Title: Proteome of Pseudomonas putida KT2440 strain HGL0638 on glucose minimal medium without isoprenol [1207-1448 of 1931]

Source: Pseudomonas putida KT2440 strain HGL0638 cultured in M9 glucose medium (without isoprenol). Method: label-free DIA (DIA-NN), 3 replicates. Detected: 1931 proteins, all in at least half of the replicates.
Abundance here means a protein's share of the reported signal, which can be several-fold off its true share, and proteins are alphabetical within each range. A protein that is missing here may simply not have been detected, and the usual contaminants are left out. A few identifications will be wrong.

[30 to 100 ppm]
gene name	description
aapP	
adh	
aguA	Agmatine deiminase
alr	Broad specificity amino-acid racemase
amiC	N-acetylmuramoyl-L-alanine amidase AmiC
amiD	N-acetylmuramoyl-L-alanine amidase
apaG	Protein ApaG
aroP-II	Aromatic amino acid transport protein
bolA	DNA-binding transcriptional dual regulator
braE	
cadA-II	P-type Cu(+) transporter
cbcV	Choline / betaine / carnitine ABC transporter-ATP binding subunit
cbcX	Choline / betaine / carnitine ABC transporter-substrate binding protein
clpV	Protein ClpV1
cmoB	tRNA U34 carboxymethyltransferase
cmoM	tRNA 5-carboxymethoxyuridine methyltransferase
coaE	Dephospho-CoA kinase
cobI	Precorrin-2 C(20)-methyltransferase
cobT	Nicotinate-nucleotide--dimethylbenzimidazole phosphoribosyltransferase
colR	DNA-binding response regulator
copR	
coq7	3-demethoxyubiquinol 3-hydroxylase
csoR	Repressor of copper utilisation proteins
dadA2	D-amino acid dehydrogenase 2
dld2	D-lactate dehydrogenase (cytochrome)
dnaG	DNA primase
dpkA	Delta(1)-pyrroline-2-carboxylate/Delta(1)-piperideine-2-carboxylate reductase
dppB	Dipeptide ABC transporter-putative membrane subunit
dppF	ABC-type dipeptide transporter
dsrE	
dusA	tRNA-dihydrouridine(20/20a) synthase
erpA	Iron-sulfur cluster insertion protein ErpA
estC	Carboxylesterase
exbB	Biopolymer transport protein ExbB
fdx	2Fe-2S ferredoxin
flgE	Flagellar hook protein FlgE
fliF	Flagellar M-ring protein
fliL	Flagellar protein FliL
folB	7,8-dihydroneopterin aldolase
folC	Dihydrofolate synthase/folylpolyglutamate synthase
folM	Dihydromonapterin reductase
ftsI	Peptidoglycan D,D-transpeptidase FtsI
ftsX	Cell division protein FtsX
glgX	Glycogen debranching enzyme
glpR	DNA-binding transcriptional repressor-GlpR-glycerol-3-phosphate
gltJ	Glutamate / aspartate ABC transporter-permease subunit
gmhB	D-glycero-beta-D-manno-heptose-1,7-bisphosphate 7-phosphatase
gpx	Glutathione peroxidase
hexR	HTH-type transcriptional regulator HexR
hisI	Phosphoribosyl-AMP cyclohydrolase
hmgB	fumarylacetoacetase
hrpB	ATP-dependent helicase HrpB
hscB	Co-chaperone protein HscB homolog
hsdS	Type I restriction-modification system, S subunit
htpX	Protease HtpX
hutC	Histidine utilization repressor
hutH	Histidine ammonia-lyase
hutU	Urocanate hydratase
ihfB	Integration host factor subunit beta
ispF	2-C-methyl-D-erythritol 2,4-cyclodiphosphate synthase
livF-II	High-affinity branched-chain amino acid transport ATP-binding protein
lolD	Lipoprotein-releasing system ATP-binding protein LolD
lysA-I	Diaminopimelate decarboxylase
mazG	Nucleoside triphosphate pyrophosphohydrolase
miaA	tRNA dimethylallyltransferase
mltB	Membrane-bound lytic murein transglycosylase B
moeA	Molybdopterin molybdenumtransferase
motA	Flagellar motor rotation protein
mrcB	Penicillin-binding protein 1B
mrdA-II	Peptidoglycan D,D-transpeptidase MrdA
mscMB	Mechanosensing system component YbdG
murB	UDP-N-acetylenolpyruvoylglucosamine reductase
murG	UDP-N-acetylglucosamine--N-acetylmuramyl-(pentapeptide) pyrophosphoryl-undecaprenol N-acetylglucosamine transferase
mutM	Formamidopyrimidine-DNA glycosylase
nlpD	
norR	DNA-binding transcriptional dual regulator (NO)
nuoA	NADH-quinone oxidoreductase subunit A
nuoM	NADH-quinone oxidoreductase subunit M
paxB	Toxin secretion ATP-binding protein
pitB	Phosphate transporter
pncB	Nicotinate phosphoribosyltransferase
pntB	NAD(P) transhydrogenase subunit beta
pprA	
PP_0019	Uncharacterized protein
PP_0063	Lipid A biosynthesis lauroyl acyltransferase
PP_0094	5'-nucleotidase
PP_0111	Electron transport protein SCO1/SenC
PP_0122	DUF2782 domain-containing protein
PP_0166	Membrane fusion protein (MFP) family protein
PP_0202	CBS domain-containing protein
PP_0281	Amino acid ABC transporter, permease protein
PP_0299	Uncharacterized protein
PP_0346	Heptose kinase WapQ
PP_0396	UPF0229 protein PP_0396
PP_0430	Uncharacterized protein
PP_0500	dTDP-4-dehydrorhamnose reductase
PP_0509	Uncharacterized protein
PP_0512	Lipoprotein
PP_0541	Acetyltransferase, GNAT family
PP_0581	3-oxoacyl-(Acyl-carrier-protein) reductase
PP_0592	Oxidoreductase, short chain dehydrogenase/reductase family
PP_0694	Chromosome partitioning protein
PP_0756	Phospholipid/glycerol acyltransferase domain-containing protein
PP_0891	Lipid/polyisoprenoid-binding YceI-like domain-containing protein
PP_0903	Methyltransferase domain-containing protein
PP_0982	Lipopolysaccharide export system permease protein LptF
PP_1057	Transcriptional regulator, PadR family
PP_1060	Glutamate synthase, large subunit
PP_1087	Outer membrane protein, OmpA family
PP_1104	AotO-related protein
PP_1120	Uncharacterized protein
PP_1135	Uncharacterized protein
PP_1184	Dienelactone hydrolase family protein
PP_1209	Cold-shock protein
PP_1214	Probable transcriptional regulatory protein PP_1214
PP_1313	Transcriptional regulator, AraC family
PP_1397	Uncharacterized protein
PP_1494	diguanylate cyclase
PP_1519	Lipoprotein
PP_1549	Transcriptional regulator, Cro/CI family
PP_1726	ABC transporter, periplasmic binding protein
PP_1738	Serine/threonine protein kinase
PP_1792	Glycosyl transferase, group 2 family protein
PP_1794	DUF4214 domain-containing protein
PP_1795	Uncharacterized protein
PP_1816	Alcohol dehydrogenase, zinc-containing
PP_1964	dGMP, dTMP, dhydroxyCMP kinase
PP_1970	Lipoprotein
PP_2002	Enzyme
PP_2006	Protein OrfX2/OrfX3/P47 domain-containing protein
PP_2013	Calcineurin-like phosphoesterase domain-containing protein
PP_2105	DUF883 domain-containing protein
PP_2121	Lipoprotein
PP_2147	Peptidoglycan-binding protein CsiV
PP_2165	Response regulator
PP_2175	3-oxoacyl-(Acyl-carrier-protein) reductase
PP_2189	DUF883 domain-containing protein
PP_2190	Uncharacterized protein
PP_2215	Acetyl-CoA acetyltransferase
PP_2220	C4-type zinc finger protein, DksA/TraR family
PP_2292	Uncharacterized protein
PP_2305	PNPLA domain-containing protein
PP_2325	2-dehydropantoate 2-reductase
PP_2332	Retropepsin-like aspartic endopeptidase domain-containing protein
PP_2379	Cytochrome oxidase biogenesis protein
PP_2533	D-isomer specific 2-hydroxyacid dehydrogenase family protein
PP_2550	Probable transcriptional regulatory protein PP_2550
PP_2583	Acetyltransferase, GNAT family
PP_2601	Transcriptional regulator, IclR family
PP_2652	Hydratase/decarboxylase
PP_3067	PIN like domain-containing protein
PP_3155	Metal-pseudopaline receptor CntO
PP_3359	Hydroxycinnamic acid degradation regulator
PP_3506	Magnesium chelatase, subunit ChII
PP_3527	Transcriptional regulator, TetR family
PP_3528	Putative aliphatic sulfonates-binding protein
PP_3539	Transcriptional regulator
PP_3558	Amino acid transporter, periplasmic amino acid-binding protein
PP_3720	NAD(P)H quinone oxidoreductase
PP_3742	Glutathione S-transferase family protein
PP_3761	histidine kinase
PP_3825	DUF1883 domain-containing protein
PP_3989	DNA (cytosine-5-)-methyltransferase
PP_3997	Glycosyl transferase
PP_4030	Enoyl-CoA hydratase/isomerase family protein
PP_4151	Excisionase domain protein
PP_4154	Class 3 aminotransferase
PP_4249	KANL3/Tex30 alpha/beta hydrolase-like domain-containing protein
PP_4261	Cation-transporting P-type ATPase
PP_4334	ParA family protein
PP_4345	Transcriptional regulator, GntR family
PP_4377	Flagellin FlaG
PP_4448	Helicase HerA central domain-containing protein
PP_4460	Transcriptional regulator, LysR family
PP_4563	S1 motif domain-containing protein
PP_4570	Aspartyl/asparaginy/proline hydroxylase domain-containing protein
PP_4748	Amino acid ABC transporter, periplasmic amino acid-binding protein
PP_4760	Alcohol dehydrogenase, zinc-containing
PP_4817	MaoC domain protein
PP_4872	UPF0313 protein PP_4872
PP_4906	HDOD domain-containing protein
PP_4921	Transporter, NCS1 nucleoside transporter family
PP_4932	D-arabinose 1-dehydrogenase
PP_4938	Glycosyl transferase
PP_4950	Metalloprotease TldD/E C-terminal domain-containing protein
PP_4971	Membrane-bound lytic murein transglycosylase A
PP_4988	Chemotaxis protein CheA
PP_5094	Pyridoxal phosphate homeostasis protein
PP_5113	Predicted Zn-dependent peptidases
PP_5144	NRDE family protein
PP_5202	Cell division protein ZapA
PP_5279	(S)-ureidoglycine aminohydrolase cupin domain-containing protein
PP_5319	Lipoprotein
PP_5322	Metal ion transporter
PP_5330	Major facilitator family transporter
PP_5350	Transcriptional regulator, RpiR family
PP_5395	N(4)-bis(aminopropyl)spermidine synthase C-terminal domain-containing protein
prfA	Peptide chain release factor 1
pth	Peptidyl-tRNA hydrolase
pxpA2	5-oxoprolinase subunit A 2
queC	7-cyano-7-deazaguanine synthase
queD	6-carboxy-5,6,7,8-tetrahydropterin synthase
queF	NADPH-dependent 7-cyano-7-deazaguanine reductase
rarA	Replication-associated recombination protein A
recD	RecBCD enzyme subunit RecD
recQ	DNA helicase RecQ
recR	Recombination protein RecR
rmd	Oxidoreductase Rmd
rmlD	
rnd	Ribonuclease D
rpmH	Large ribosomal subunit protein bL34
rsmJ	Ribosomal RNA small subunit methyltransferase J
ruvB	Holliday junction branch migration complex subunit RuvB
sbcB	Exodeoxyribonuclease I
sbcC	Nuclease SbcCD subunit C
sctS	Sulfur compound ABC transporter-permease subunit
sdhE	FAD assembly factor SdhE
selD	Selenide, water dikinase
smc	Chromosome partition protein Smc
smpB	SsrA-binding protein
sspA	Stringent starvation protein A
ssuB	Aliphatic sulfonates import ATP-binding protein SsuB
thiE	Thiamine-phosphate synthase
tolA	Colicin S4 and filamentous phage transport system
tolR	Tol-Pal system protein TolR
trkA	Trk system potassium uptake protein TrkA
trmL	tRNA (cytidine(34)-2'-O)-methyltransferase
truD	tRNA pseudouridine synthase D
trxC	Thioredoxin 2
ubiH	2-octaprenyl-6-methoxyphenyl hydroxylase
ubiJ	Ubiquinone biosynthesis accessory factor UbiJ
uvrB	UvrABC system protein B
waaG	Lipopolysaccharide glucosyltransferase I
xseB	Exodeoxyribonuclease 7 small subunit
ybaK	Cys-tRNA(Pro)/Cys-tRNA(Cys) deacylase
ycfH	tRNA D-aminoacylase
ydcS	Polyamine ABC transporter, periplasmic polyamine-binding protein
yeaE	Methylglyoxal reductase
yegH	Transporter
yfcH	Conserved protein with NAD(P)-binding Rossmann-fold domain
yhiI	Translation-related protein
yqhD	Alcohol dehydrogenase, NAD(P)-dependent